**Protein translation factor SUI1-like 1 (VIT_12s0059g02370), Vitis vinifera**

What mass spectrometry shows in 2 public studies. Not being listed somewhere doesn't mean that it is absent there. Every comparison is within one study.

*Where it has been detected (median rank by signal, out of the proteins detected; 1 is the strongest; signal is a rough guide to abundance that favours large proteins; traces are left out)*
• leaf petiole | no. 1300 of 3900 (1 study)
• leaf petiole (Vitis vinifera with Grapevine red blotch virus) | no. 1500 of 4000 (1 study)

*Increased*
• post-veraison vs pre-veraison, in berry mesocarp of Niagara Rosada grapevine: 2.4× (n=3)
• post-veraison vs veraison, in berry mesocarp of Niagara Rosada grapevine: 1.8× (n=3)